Liver anionic metabolites in male Wistar rats fed 3% D-allulose versus a control diet

Male Wistar rats received an AIN-93G diet with or without 3% D-allulose for four weeks. D-allulose is a poorly metabolised rare sugar and epimer of fructose. Organic acids, sugar phosphates and nucleotides in the liver were measured by capillary electrophoresis–mass spectrometry in anion mode. Unlike humans, rats synthesise their own vitamin C in the liver from glucuronic acid, by way of gulonic acid.

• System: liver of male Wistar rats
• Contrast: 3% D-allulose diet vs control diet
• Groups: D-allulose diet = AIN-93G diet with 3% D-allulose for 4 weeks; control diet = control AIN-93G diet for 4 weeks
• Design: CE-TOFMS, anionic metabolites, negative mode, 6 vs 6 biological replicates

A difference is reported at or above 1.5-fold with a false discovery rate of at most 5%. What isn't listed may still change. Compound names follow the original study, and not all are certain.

Of 125 compounds compared, 1 was higher and 4 lower in “D-allulose diet” than in “control diet”.

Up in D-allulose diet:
• N-Acetylcysteine: 2.2×, 6/6 agree, q=0.02

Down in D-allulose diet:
• Ascorbic acid: 3×, 6/6 agree, q=4e-06
• Gluconic acid: 2×, 6/6 agree, q=1e-05
• Glucose 1-phosphate: 1.8×, 5/5 agree, q=0.05
• Glucuronic acid: 1.6×, 6/6 agree, q=0.04

Ascorbic acid is about threefold lower with D-allulose, and glucuronic acid, its precursor in rat liver, is also lower. Together these point to the glucuronate–ascorbate pathway. Gluconic acid and glucose 1-phosphate are likewise lower, while N-acetylcysteine is higher.